Arabidopsis thaliana OVARIAN TUMOR DOMAIN-containing deubiquitinating enzyme 5 (OTU5)

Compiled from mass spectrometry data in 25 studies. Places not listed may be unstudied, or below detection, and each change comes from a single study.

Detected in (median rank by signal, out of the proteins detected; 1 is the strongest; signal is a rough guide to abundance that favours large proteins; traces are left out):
- mature pollen — rank 810 of 3700 (1 study)
- cell suspension culture — rank 1200 of 4800 (1 study)
- cultured cells — rank 1100 of 3500 (3 studies, 940 to 1400)
- embryo — rank 1200 of 1900 (1 study)
- seedling — rank 2100 of 4900 (9 studies, middle half 1300 to 2400)
- seed — rank 2800 of 7800 (1 study)
- root — rank 2600 of 6100 (2 studies, 2000 to 3200)
- rosette — rank 2200 of 4000 (2 studies, 1500 to 2900)
- whole plant — rank 2700 of 5600 (4 studies, 1800 to 3000)

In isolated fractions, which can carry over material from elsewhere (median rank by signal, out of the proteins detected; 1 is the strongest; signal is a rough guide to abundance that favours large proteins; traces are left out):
- cell suspension culture, soluble fraction — rank 540 of 6000 (1 study)

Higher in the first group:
- 10 mM KNO3 vs 1 mM KNO3, in anac mutant, in roots of 11-day-old Arabidopsis thaliana seedlings: 1.8× (n=3)

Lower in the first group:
- nitrogen starvation vs control with nitrogen, in Arabidopsis thaliana Col-0 plants: 3.2× (n=4)
- nitrogen starvation vs control with nitrogen, in atg5 knockout, in Arabidopsis thaliana plants: 2.8× (n=4)
- nitrogen starvation vs control with nitrogen, in atg7 knockout, in Arabidopsis thaliana plants: 3.2× (n=4)
- nitrogen starvation vs control with nitrogen, in atg8 nine-gene mutant, in Arabidopsis thaliana plants: 3.8× (n=4)